# Proteome of human SGBS preadipocytes three days into adipocyte differentiation [1-434 of 2604]

SGBS cells are a human preadipocyte strain that can be induced with an adipogenic cocktail to become fat cells. Here cells transfected with either control siRNA or siRNA against GPR146 were differentiated for three days, and their whole-cell protein digests were measured together by tandem mass tag labelling. GPR146 is an orphan G protein-coupled receptor that, in this system, supports adipogenesis through Gαq–PKC–AKT signalling. This page pools both conditions to describe what the cells contain.

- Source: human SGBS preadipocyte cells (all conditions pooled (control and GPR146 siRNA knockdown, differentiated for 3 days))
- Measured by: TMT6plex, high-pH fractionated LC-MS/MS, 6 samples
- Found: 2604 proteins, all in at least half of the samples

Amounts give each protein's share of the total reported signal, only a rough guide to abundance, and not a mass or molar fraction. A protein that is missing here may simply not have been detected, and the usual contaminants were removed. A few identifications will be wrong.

- AHNAK (Neuroblast differentiation-associated protein AHNAK)	1.3%
- MYH9 (Myosin-9)	1.3%
- VIM (Vimentin)	1.2%
- ACTB (Actin, cytoplasmic 1)	1%
- FLNA (Filamin-A)	0.87%
- COL6A3 (Collagen alpha-3(VI) chain)	0.74%
- PLEC (Plectin)	0.73%
- SPTAN1 (Spectrin alpha chain, non-erythrocytic 1)	0.66%
- SPTBN1 (Spectrin beta chain, non-erythrocytic 1)	0.58%
- FASN (Fatty acid synthase)	0.56%
- FLNB (Filamin-B)	0.54%
- P4HB (Protein disulfide-isomerase)	0.51%
- ANXA2 (Annexin A2)	0.5%
- PKM (Pyruvate kinase PKM)	0.49%
- AKAP12 (A-kinase anchor protein 12)	0.48%
- TUBA1C (Tubulin alpha-1C chain)	0.48%
- HSPA5 (Endoplasmic reticulum chaperone BiP)	0.47%
- LMNA (Prelamin-A/C)	0.47%
- MAP1B (Microtubule-associated protein 1B)	0.47%
- FBN1 (Fibrillin-1)	0.46%
- PLIN4 (Perilipin-4)	0.45%
- MAP4 (Microtubule-associated protein 4)	0.43%
- DYNC1H1 (Cytoplasmic dynein 1 heavy chain 1)	0.43%
- COL1A1 (Collagen alpha-1(I) chain)	0.43%
- COL3A1 (Collagen alpha-1(III) chain)	0.42%
- HSP90B1 (Endoplasmin)	0.41%
- TLN1 (Talin-1)	0.41%
- GAPDH (Glyceraldehyde-3-phosphate dehydrogenase)	0.4%
- FN1 (Fibronectin)	0.37%
- HSP90AA1 (Heat shock protein HSP 90-alpha)	0.36%
- ANXA6 (Annexin A6)	0.36%
- HSPA8 (Heat shock cognate 71 kDa protein)	0.35%
- ACTN1 (Alpha-actinin-1)	0.34%
- HSPD1 (60 kDa heat shock protein, mitochondrial)	0.33%
- LDHA (L-lactate dehydrogenase A chain)	0.31%
- CLTC (Clathrin heavy chain 1)	0.31%
- RRBP1 (Ribosome-binding protein 1)	0.31%
- LGALS1 (Galectin-1)	0.3%
- TAGLN2 (Transgelin-2)	0.3%
- TAGLN (Transgelin)	0.3%
- MYOF (Myoferlin)	0.3%
- ANPEP (Aminopeptidase N)	0.29%
- MYH10 (Myosin-10)	0.29%
- TPM4 (Tropomyosin alpha-4 chain)	0.29%
- FLNC (Filamin-C)	0.29%
- CALU (Calumenin)	0.28%
- ALDOA (Fructose-bisphosphate aldolase A)	0.27%
- ANXA1 (Annexin A1)	0.27%
- VCL (Vinculin)	0.26%
- VCP (Transitional endoplasmic reticulum ATPase)	0.26%
- SERPINH1 (Serpin H1)	0.26%
- COL6A1 (Collagen alpha-1(VI) chain)	0.26%
- PDIA3 (Protein disulfide-isomerase A3)	0.26%
- IQGAP1 (Ras GTPase-activating-like protein IQGAP1)	0.26%
- EEF1A1 (Elongation factor 1-alpha 1)	0.25%
- PSAP (Prosaposin)	0.25%
- EPRS1 (Bifunctional glutamate/proline--tRNA ligase)	0.25%
- CALR (Calreticulin)	0.24%
- PDIA4 (Protein disulfide-isomerase A4)	0.24%
- HDLBP (Vigilin)	0.24%
- ENO1 (Alpha-enolase)	0.24%
- PPIA (Peptidyl-prolyl cis-trans isomerase A)	0.23%
- YWHAE (14-3-3 protein epsilon)	0.23%
- KRT18 (Keratin, type I cytoskeletal 18)	0.23%
- EEF2 (Elongation factor 2)	0.23%
- CALD1 (Caldesmon)	0.23%
- CALM2 (Calmodulin-2)	0.23%
- HSPA9 (Stress-70 protein, mitochondrial)	0.23%
- TUBB (Tubulin beta chain)	0.23%
- ANXA5 (Annexin A5)	0.23%
- CFL1 (Cofilin-1)	0.22%
- S100A11 (Protein S100-A11)	0.22%
- PGK1 (Phosphoglycerate kinase 1)	0.22%
- HNRNPK (Heterogeneous nuclear ribonucleoprotein K)	0.22%
- COL1A2 (Collagen alpha-2(I) chain)	0.22%
- ACTN4 (Alpha-actinin-4)	0.21%
- ACLY (ATP-citrate synthase)	0.21%
- LRP1 (Prolow-density lipoprotein receptor-related protein 1)	0.21%
- UBA1 (Ubiquitin-like modifier-activating enzyme 1)	0.21%
- HNRNPA2B1 (Heterogeneous nuclear ribonucleoproteins A2/B1)	0.2%
- TNKS1BP1 (182 kDa tankyrase-1-binding protein)	0.2%
- H4C1 (Histone H4)	0.2%
- CANX (Calnexin)	0.2%
- PFN1 (Profilin-1)	0.19%
- PYGB (Glycogen phosphorylase, brain form)	0.19%
- YWHAZ (14-3-3 protein zeta/delta)	0.19%
- AKR1C2 (Aldo-keto reductase family 1 member C2)	0.19%
- MYL6 (Myosin light polypeptide 6)	0.18%
- ADH1B (All-trans-retinol dehydrogenase [NAD(+)] ADH1B)	0.18%
- COL6A2 (Collagen alpha-2(VI) chain)	0.18%
- RPN1 (Dolichyl-diphosphooligosaccharide--protein glycosyltransferase subunit 1)	0.18%
- CKAP4 (Cytoskeleton-associated protein 4)	0.17%
- MSN (Moesin)	0.17%
- PPIB (Peptidyl-prolyl cis-trans isomerase B)	0.17%
- CAP1 (Adenylyl cyclase-associated protein 1)	0.17%
- STIP1 (Stress-induced-phosphoprotein 1)	0.17%
- GARS1 (Glycine--tRNA ligase)	0.16%
- IDH1 (Isocitrate dehydrogenase [NADP] cytoplasmic)	0.16%
- CAV1 (Caveolin-1)	0.16%
- CLIC4 (Chloride intracellular channel protein 4)	0.16%
- HSPA4 (Heat shock 70 kDa protein 4)	0.16%
- CCT8 (T-complex protein 1 subunit theta)	0.16%
- FABP4 (Fatty acid-binding protein, adipocyte)	0.16%
- ATP5F1A (ATP synthase F(1) complex subunit alpha, mitochondrial)	0.16%
- RCN1 (Reticulocalbin-1)	0.16%
- PGD (6-phosphogluconate dehydrogenase, decarboxylating)	0.15%
- EIF2S2 (Eukaryotic translation initiation factor 2 subunit 2)	0.15%
- COPA (Coatomer subunit alpha)	0.15%
- NNMT (Nicotinamide N-methyltransferase)	0.15%
- NME2 (Nucleoside diphosphate kinase B)	0.15%
- PRKDC (DNA-dependent protein kinase catalytic subunit)	0.15%
- MVP (Major vault protein)	0.15%
- HYOU1 (Hypoxia up-regulated protein 1)	0.15%
- P4HA2 (Prolyl 4-hydroxylase subunit alpha-2)	0.15%
- PDIA6 (Protein disulfide-isomerase A6)	0.15%
- ATP2A2 (Sarcoplasmic/endoplasmic reticulum calcium ATPase 2)	0.14%
- NCL (Nucleolin)	0.14%
- CAST (Calpastatin)	0.14%
- CSRP1 (Cysteine and glycine-rich protein 1)	0.14%
- TGFBI (Transforming growth factor-beta-induced protein ig-h3)	0.14%
- HSP90AB1 (Heat shock protein HSP 90-beta)	0.14%
- ATP5F1B (ATP synthase F(1) complex subunit beta, mitochondrial)	0.14%
- KPNB1 (Importin subunit beta-1)	0.14%
- NPM1 (Nucleophosmin)	0.14%
- PDCD6IP (Programmed cell death 6-interacting protein)	0.14%
- TPI1 (Triosephosphate isomerase)	0.14%
- ASPH (Aspartyl/asparaginyl beta-hydroxylase)	0.14%
- HNRNPC (Heterogeneous nuclear ribonucleoproteins C1/C2)	0.14%
- LDHB (L-lactate dehydrogenase B chain)	0.13%
- HADHA (Trifunctional enzyme subunit alpha, mitochondrial)	0.13%
- PARK7 (Parkinson disease protein 7)	0.13%
- GANAB (Neutral alpha-glucosidase AB)	0.13%
- ALDH1L2 (Mitochondrial 10-formyltetrahydrofolate dehydrogenase)	0.13%
- MARCKS (Myristoylated alanine-rich C-kinase substrate)	0.13%
- PHGDH (D-3-phosphoglycerate dehydrogenase)	0.13%
- RNH1 (Ribonuclease inhibitor)	0.13%
- TUFM (Elongation factor Tu, mitochondrial)	0.13%
- SND1 (Staphylococcal nuclease domain-containing protein 1)	0.13%
- XRCC6 (X-ray repair cross-complementing protein 6)	0.13%
- ACTG1 (Actin, cytoplasmic 2)	0.13%
- ITGB1 (Integrin beta-1)	0.13%
- DPYSL2 (Dihydropyrimidinase-related protein 2)	0.13%
- RPS27A (Ubiquitin-ribosomal protein eS31 fusion protein)	0.13%
- GCN1 (Stalled ribosome sensor GCN1)	0.13%
- EIF5A (Eukaryotic translation initiation factor 5A-1)	0.13%
- MAP1A (Microtubule-associated protein 1A)	0.13%
- RPN2 (Dolichyl-diphosphooligosaccharide--protein glycosyltransferase subunit 2)	0.13%
- ACTG2 (Actin, gamma-enteric smooth muscle)	0.13%
- G6PD (Glucose-6-phosphate 1-dehydrogenase)	0.12%
- TKT (Transketolase)	0.12%
- IARS1 (Isoleucine--tRNA ligase, cytoplasmic)	0.12%
- HNRNPU (Heterogeneous nuclear ribonucleoprotein U)	0.12%
- RPSA (Small ribosomal subunit protein uS2)	0.12%
- PRDX1 (Peroxiredoxin-1)	0.12%
- CCT5 (T-complex protein 1 subunit epsilon)	0.12%
- GSN (Gelsolin)	0.12%
- CUL4B (Cullin-4B)	0.12%
- KTN1 (Kinectin)	0.12%
- COTL1 (Coactosin-like protein)	0.12%
- COPB1 (Coatomer subunit beta)	0.12%
- RTN4 (Reticulon-4)	0.12%
- CAVIN1 (Caveolae-associated protein 1)	0.12%
- FSCN1 (Fascin)	0.12%
- CORO1C (Coronin-1C)	0.12%
- FKBP9 (Peptidyl-prolyl cis-trans isomerase FKBP9)	0.12%
- PLS3 (Plastin-3)	0.11%
- HNRNPM (Heterogeneous nuclear ribonucleoprotein M)	0.11%
- EEF1D (Elongation factor 1-delta)	0.11%
- EIF4A1 (Eukaryotic initiation factor 4A-I)	0.11%
- MYO1C (Unconventional myosin-Ic)	0.11%
- ATP1A1 (Sodium/potassium-transporting ATPase subunit alpha-1)	0.11%
- COPG1 (Coatomer subunit gamma-1)	0.11%
- PRDX6 (Peroxiredoxin-6)	0.11%
- CCT2 (T-complex protein 1 subunit beta)	0.11%
- SSB (Lupus La protein)	0.11%
- HSPB1 (Heat shock protein beta-1)	0.11%
- RPS19 (Small ribosomal subunit protein eS19)	0.11%
- GDI2 (Rab GDP dissociation inhibitor beta)	0.11%
- YBX1 (Y-box-binding protein 1)	0.11%
- TMSB4X (Thymosin beta-4)	0.11%
- LAMC1 (Laminin subunit gamma-1)	0.11%
- ROCK2 (Rho-associated protein kinase 2)	0.11%
- RAD23B (UV excision repair protein RAD23 homolog B)	0.11%
- PSAT1 (Phosphoserine aminotransferase)	0.11%
- SERBP1 (SERPINE1 mRNA-binding protein 1)	0.11%
- BASP1 (Brain acid soluble protein 1)	0.11%
- CAND1 (Cullin-associated NEDD8-dissociated protein 1)	0.11%
- EHD2 (EH domain-containing protein 2)	0.11%
- TCP1 (T-complex protein 1 subunit alpha)	0.11%
- FKBP5 (Peptidyl-prolyl cis-trans isomerase FKBP5)	0.11%
- HNRNPA1 (Heterogeneous nuclear ribonucleoprotein A1)	0.11%
- S100A6 (Protein S100-A6)	0.11%
- CCT3 (T-complex protein 1 subunit gamma)	0.11%
- LAMB1 (Laminin subunit beta-1)	0.11%
- MYL12B (Myosin regulatory light chain 12B)	0.11%
- YWHAB (14-3-3 protein beta/alpha)	0.11%
- TXN (Thioredoxin)	0.11%
- TPM3 (Tropomyosin alpha-3 chain)	0.1%
- CCT4 (T-complex protein 1 subunit delta)	0.1%
- CAPN2 (Calpain-2 catalytic subunit)	0.1%
- MDH1 (Malate dehydrogenase, cytoplasmic)	0.1%
- RPS3 (Small ribosomal subunit protein uS3)	0.1%
- COL12A1 (Collagen alpha-1(XII) chain)	0.1%
- LRPPRC (Leucine-rich PPR motif-containing protein, mitochondrial)	0.1%
- AP2B1 (AP-2 complex subunit beta)	0.1%
- SEPTIN7 (Septin-7)	0.1%
- ARHGDIA (Rho GDP-dissociation inhibitor 1)	0.1%
- XRCC5 (X-ray repair cross-complementing protein 5)	0.1%
- ALDH9A1 (4-trimethylaminobutyraldehyde dehydrogenase)	0.099%
- COL5A1 (Collagen alpha-1(V) chain)	0.099%
- ACO2 (Aconitate hydratase, mitochondrial)	0.098%
- SEPTIN11 (Septin-11)	0.098%
- RPL35A (Large ribosomal subunit protein eL33)	0.097%
- PRKCSH (Glucosidase 2 subunit beta)	0.097%
- UGGT1 (UDP-glucose:glycoprotein glucosyltransferase 1)	0.097%
- TNS1 (Tensin-1)	0.096%
- STOM (Stomatin)	0.096%
- H2AX (Histone H2AX)	0.096%
- FBLN2 (Fibulin-2)	0.095%
- HADHB (Trifunctional enzyme subunit beta, mitochondrial)	0.095%
- HSPA1B (Heat shock 70 kDa protein 1B)	0.095%
- AARS1 (Alanine--tRNA ligase, cytoplasmic)	0.094%
- PSMD2 (26S proteasome non-ATPase regulatory subunit 2)	0.093%
- TPT1 (Translationally-controlled tumor protein)	0.093%
- GPD1 (Glycerol-3-phosphate dehydrogenase [NAD(+)], cytoplasmic)	0.093%
- PSMD1 (26S proteasome non-ATPase regulatory subunit 1)	0.092%
- PLIN3 (Perilipin-3)	0.092%
- HDGF (Hepatoma-derived growth factor)	0.092%
- RPLP2 (Large ribosomal subunit protein P2)	0.092%
- CTSB (Cathepsin B)	0.092%
- SEPTIN2 (Septin-2)	0.091%
- PPA1 (Inorganic pyrophosphatase)	0.091%
- EEF1G (Elongation factor 1-gamma)	0.09%
- KIF5B (Kinesin-1 heavy chain)	0.09%
- SYNCRIP (Heterogeneous nuclear ribonucleoprotein Q)	0.09%
- SCD (Stearoyl-CoA desaturase)	0.09%
- PHB1 (Prohibitin 1)	0.089%
- ATIC (Bifunctional purine biosynthesis protein ATIC)	0.088%
- EEA1 (Early endosome antigen 1)	0.088%
- ATL3 (Atlastin-3)	0.088%
- GFPT1 (Glutamine--fructose-6-phosphate aminotransferase [isomerizing] 1)	0.088%
- CCDC80 (Coiled-coil domain-containing protein 80)	0.088%
- HK1 (Hexokinase-1)	0.088%
- ACTR3 (Actin-related protein 3)	0.088%
- HNRNPUL2 (Heterogeneous nuclear ribonucleoprotein U-like protein 2)	0.087%
- CCT6A (T-complex protein 1 subunit zeta)	0.086%
- VDAC1 (Non-selective voltage-gated ion channel VDAC1)	0.086%
- SEC31A (Protein transport protein Sec31A)	0.086%
- RPS7 (Small ribosomal subunit protein eS7)	0.086%
- RPL5 (Large ribosomal subunit protein uL18)	0.085%
- ALDH1A3 (Retinaldehyde dehydrogenase 3)	0.085%
- DLST (Dihydrolipoyllysine-residue succinyltransferase component of 2-oxoglutarate dehydrogenase complex, mitochondrial)	0.085%
- MME (Neprilysin)	0.085%
- IPO5 (Importin-5)	0.084%
- DDX1 (ATP-dependent RNA helicase DDX1)	0.084%
- ILF3 (Interleukin enhancer-binding factor 3)	0.084%
- CCT7 (T-complex protein 1 subunit eta)	0.083%
- YWHAG (14-3-3 protein gamma)	0.083%
- GSTO1 (Glutathione S-transferase omega-1)	0.083%
- ANXA4 (Annexin A4)	0.083%
- RPS14 (Small ribosomal subunit protein uS11)	0.083%
- YWHAQ (14-3-3 protein theta)	0.083%
- PA2G4 (Proliferation-associated protein 2G4)	0.082%
- RPL3 (Large ribosomal subunit protein uL3)	0.082%
- RPL4 (Large ribosomal subunit protein uL4)	0.082%
- SFPQ (Splicing factor, proline- and glutamine-rich)	0.081%
- PCK2 (Phosphoenolpyruvate carboxykinase [GTP], mitochondrial)	0.081%
- ACAA2 (3-ketoacyl-CoA thiolase, mitochondrial)	0.081%
- IGF2R (Cation-independent mannose-6-phosphate receptor)	0.08%
- XPO1 (Exportin-1)	0.08%
- EIF3J (Eukaryotic translation initiation factor 3 subunit J)	0.08%
- RBMX (RNA-binding motif protein, X chromosome)	0.08%
- CRABP2 (Cellular retinoic acid-binding protein 2)	0.08%
- ARHGAP1 (Rho GTPase-activating protein 1)	0.08%
- MTDH (Protein LYRIC)	0.08%
- DYNLRB1 (Dynein light chain roadblock-type 1)	0.079%
- PC (Pyruvate carboxylase, mitochondrial)	0.079%
- USO1 (General vesicular transport factor p115)	0.079%
- P4HA1 (Prolyl 4-hydroxylase subunit alpha-1)	0.079%
- LIMA1 (LIM domain and actin-binding protein 1)	0.079%
- CYB5R3 (NADH-cytochrome b5 reductase 3)	0.079%
- RACK1 (Small ribosomal subunit protein RACK1)	0.079%
- ADH5 (Alcohol dehydrogenase class-3)	0.078%
- CTSD (Cathepsin D)	0.078%
- HSDL2 (Hydroxysteroid dehydrogenase-like protein 2)	0.078%
- LMNB1 (Lamin-B1)	0.078%
- NNT (NAD(P) transhydrogenase, mitochondrial)	0.077%
- GSTK1 (Glutathione S-transferase kappa 1)	0.077%
- COPB2 (Coatomer subunit beta')	0.077%
- TXNDC5 (Thioredoxin domain-containing protein 5)	0.076%
- FERMT2 (Fermitin family homolog 2)	0.076%
- NT5E (5'-nucleotidase)	0.076%
- GSTP1 (Glutathione S-transferase P)	0.076%
- ACACB (Acetyl-CoA carboxylase 2)	0.076%
- TLN2 (Talin-2)	0.075%
- HSPG2 (Basement membrane-specific heparan sulfate proteoglycan core protein)	0.075%
- ATP5F1C (ATP synthase F(1) complex subunit gamma, mitochondrial)	0.075%
- HSD17B4 (Peroxisomal multifunctional enzyme type 2)	0.075%
- PGAM1 (Phosphoglycerate mutase 1)	0.075%
- RPS4X (Small ribosomal subunit protein eS4, X isoform)	0.074%
- RPS6 (Small ribosomal subunit protein eS6)	0.074%
- WDR1 (WD repeat-containing protein 1)	0.074%
- RAB11B (Ras-related protein Rab-11B)	0.074%
- MRC2 (C-type mannose receptor 2)	0.074%
- RPL10A (Large ribosomal subunit protein uL1)	0.074%
- LRRC59 (Leucine-rich repeat-containing protein 59)	0.074%
- DDB1 (DNA damage-binding protein 1)	0.074%
- RCN3 (Reticulocalbin-3)	0.073%
- MDH2 (Malate dehydrogenase, mitochondrial)	0.073%
- DHX9 (ATP-dependent RNA helicase A)	0.073%
- EIF3A (Eukaryotic translation initiation factor 3 subunit A)	0.073%
- TFG (Protein TFG)	0.073%
- DDX39B (Spliceosome RNA helicase DDX39B)	0.073%
- IMMT (MICOS complex subunit MIC60)	0.072%
- GBE1 (1,4-alpha-glucan-branching enzyme)	0.072%
- PPP2R1A (Serine/threonine-protein phosphatase 2A 65 kDa regulatory subunit A alpha isoform)	0.072%
- MTHFD1 (C-1-tetrahydrofolate synthase, cytoplasmic)	0.072%
- LMAN1 (Protein ERGIC-53)	0.072%
- FKBP10 (Peptidyl-prolyl cis-trans isomerase FKBP10)	0.072%
- SEPTIN9 (Septin-9)	0.071%
- CAPZB (F-actin-capping protein subunit beta)	0.071%
- UGP2 (UTP--glucose-1-phosphate uridylyltransferase)	0.071%
- UGDH (UDP-glucose 6-dehydrogenase)	0.071%
- EIF4G1 (Eukaryotic translation initiation factor 4 gamma 1)	0.07%
- WARS1 (Tryptophan--tRNA ligase, cytoplasmic)	0.07%
- OLA1 (Obg-like ATPase 1)	0.07%
- AP2A1 (AP-2 complex subunit alpha-1)	0.07%
- IMPDH2 (Inosine-5'-monophosphate dehydrogenase 2)	0.07%
- EIF4B (Eukaryotic translation initiation factor 4B)	0.07%
- SLC25A5 (ADP/ATP translocase 2)	0.07%
- BZW1 (eIF5-mimic protein 2)	0.069%
- LARS1 (Leucine--tRNA ligase, cytoplasmic)	0.069%
- YWHAH (14-3-3 protein eta)	0.069%
- RAB1A (Ras-related protein Rab-1A)	0.069%
- PDLIM1 (PDZ and LIM domain protein 1)	0.069%
- ARF4 (ADP-ribosylation factor 4)	0.069%
- VPS35 (Vacuolar protein sorting-associated protein 35)	0.069%
- PSMC5 (26S proteasome regulatory subunit 8)	0.069%
- UAP1 (UDP-N-acetylhexosamine pyrophosphorylase)	0.068%
- ASS1 (Argininosuccinate synthase)	0.068%
- LRPAP1 (Alpha-2-macroglobulin receptor-associated protein)	0.068%
- TNC (Tenascin)	0.068%
- CTTN (Src substrate cortactin)	0.068%
- EPB41L3 (Band 4.1-like protein 3)	0.068%
- FKBP7 (Peptidyl-prolyl cis-trans isomerase FKBP7)	0.068%
- VDAC2 (Non-selective voltage-gated ion channel VDAC2)	0.068%
- GPI (Glucose-6-phosphate isomerase)	0.068%
- PTBP1 (Polypyrimidine tract-binding protein 1)	0.067%
- SEC22B (Vesicle-trafficking protein SEC22b)	0.067%
- EPB41L2 (Band 4.1-like protein 2)	0.067%
- NAMPT (Nicotinamide phosphoribosyltransferase)	0.067%
- PLIN1 (Perilipin-1)	0.067%
- PREP (Prolyl endopeptidase)	0.066%
- PABPC1 (Polyadenylate-binding protein 1)	0.066%
- KLC1 (Kinesin light chain 1)	0.066%
- TWF2 (Twinfilin-2)	0.066%
- AKR1B1 (Aldo-keto reductase family 1 member B1)	0.066%
- CLIC1 (Chloride intracellular channel protein 1)	0.066%
- OGDH (2-oxoglutarate dehydrogenase complex component E1)	0.066%
- ACADVL (Very long-chain specific acyl-CoA dehydrogenase, mitochondrial)	0.066%
- APMAP (Adipocyte plasma membrane-associated protein)	0.066%
- P3H1 (Prolyl 3-hydroxylase 1)	0.065%
- RPL31 (Large ribosomal subunit protein eL31)	0.065%
- PDHA1 (Pyruvate dehydrogenase E1 component subunit alpha, somatic form, mitochondrial)	0.065%
- AKR1A1 (Aldo-keto reductase family 1 member A1)	0.065%
- DNM1L (Dynamin-1-like protein)	0.065%
- GNAI2 (Guanine nucleotide-binding protein G(i) subunit alpha-2)	0.065%
- PSMA5 (Proteasome subunit alpha type-5)	0.065%
- TARS1 (Threonine--tRNA ligase 1, cytoplasmic)	0.064%
- USP14 (Ubiquitin carboxyl-terminal hydrolase 14)	0.064%
- HNRNPR (Heterogeneous nuclear ribonucleoprotein R)	0.064%
- CAT (Catalase)	0.064%
- USP5 (Ubiquitin carboxyl-terminal hydrolase 5)	0.064%
- ALDH1B1 (Aldehyde dehydrogenase X, mitochondrial)	0.064%
- PEA15 (Astrocytic phosphoprotein PEA-15)	0.064%
- CAPZA1 (F-actin-capping protein subunit alpha-1)	0.064%
- NUCB1 (Nucleobindin-1)	0.064%
- CAPZA2 (F-actin-capping protein subunit alpha-2)	0.063%
- FABP5 (Fatty acid-binding protein 5)	0.063%
- HEBP1 (Heme-binding protein 1)	0.063%
- PRDX2 (Peroxiredoxin-2)	0.063%
- MYDGF (Myeloid-derived growth factor)	0.062%
- ARCN1 (Coatomer subunit delta)	0.062%
- NDUFS1 (NADH-ubiquinone oxidoreductase 75 kDa subunit, mitochondrial)	0.062%
- LMNB2 (Lamin-B2)	0.062%
- PSMC2 (26S proteasome regulatory subunit 7)	0.062%
- ANXA11 (Annexin A11)	0.062%
- NEXN (Nexilin)	0.062%
- NUCB2 (Nucleobindin-2)	0.062%
- PRDX3 (Thioredoxin-dependent peroxide reductase, mitochondrial)	0.062%
- SH3KBP1 (SH3 domain-containing kinase-binding protein 1)	0.061%
- U2AF2 (Splicing factor U2AF 65 kDa subunit)	0.061%
- CNDP2 (Cytosolic non-specific dipeptidase)	0.061%
- RPS11 (Small ribosomal subunit protein uS17)	0.061%
- SCARB2 (Lysosome membrane protein 2)	0.061%
- DDOST (Dolichyl-diphosphooligosaccharide--protein glycosyltransferase 48 kDa subunit)	0.061%
- POR (NADPH--cytochrome P450 reductase)	0.061%
- PCBP1 (Poly(rC)-binding protein 1)	0.061%
- H1-5 (Histone H1.5)	0.061%
- HSD17B10 (3-hydroxyacyl-CoA dehydrogenase type-2)	0.061%
- SERPINB6 (Serpin B6)	0.06%
- PCYOX1 (Prenylcysteine oxidase 1)	0.06%
- CD44 (CD44 antigen)	0.06%
- CMBL (Carboxymethylenebutenolidase homolog)	0.06%
- ACSL1 (Long-chain-fatty-acid--CoA ligase 1)	0.06%
- H2BC21 (Histone H2B type 2-E)	0.06%
- TAF15 (TATA-binding protein-associated factor 2N)	0.059%
- MAPRE1 (Microtubule-associated protein RP/EB family member 1)	0.059%
- EIF2S1 (Eukaryotic translation initiation factor 2 subunit 1)	0.059%
- EZR (Ezrin)	0.059%
- ARL8B (ADP-ribosylation factor-like protein 8B)	0.058%
- RARS1 (Arginine--tRNA ligase, cytoplasmic)	0.058%
- DDX17 (Probable ATP-dependent RNA helicase DDX17)	0.058%
- YARS1 (Tyrosine--tRNA ligase, cytoplasmic)	0.058%
- PNP (Purine nucleoside phosphorylase)	0.058%
- CHERP (Calcium homeostasis endoplasmic reticulum protein)	0.058%
- NPEPPS (Puromycin-sensitive aminopeptidase)	0.058%
- GSPT1 (Eukaryotic peptide chain release factor GTP-binding subunit ERF3A)	0.058%
- SPAG9 (C-Jun-amino-terminal kinase-interacting protein 4)	0.058%
- CTNNA1 (Catenin alpha-1)	0.058%
- KRT8 (Keratin, type II cytoskeletal 8)	0.058%
- TPR (Nucleoprotein TPR)	0.057%
- EHD1 (EH domain-containing protein 1)	0.057%
- RPL12 (Large ribosomal subunit protein uL11)	0.057%
- STAT1 (Signal transducer and activator of transcription 1-alpha/beta)	0.057%
- ERP44 (Endoplasmic reticulum resident protein 44)	0.057%
- ABCE1 (ATP-binding cassette sub-family E member 1)	0.056%
- LASP1 (LIM and SH3 domain protein 1)	0.056%
- SLC3A2 (Amino acid transporter heavy chain SLC3A2)	0.056%
- EPHX1 (Epoxide hydrolase 1)	0.056%
- ALDH2 (Aldehyde dehydrogenase, mitochondrial)	0.056%
- RCN2 (Reticulocalbin-2)	0.056%
- SDCBP (Syntenin-1)	0.056%
- SARS1 (Serine--tRNA ligase, cytoplasmic)	0.055%

The most abundant proteins are cytoskeletal and scaffold proteins typical of fibroblast-like mesenchymal cells, such as AHNAK, non-muscle myosin-9, vimentin, filamins and plectin. Extracellular matrix proteins are also prominent, including collagens VI, I and III, fibrillin-1 and fibronectin. Fatty acid synthase and perilipin-4 rank high, consistent with cells that have begun the adipogenic programme but are not yet mature adipocytes. Values are each protein's share of the total measured intensity, not absolute amounts. The six replicates are cultures of one cell strain derived from a single donor, so they do not capture variation between individuals.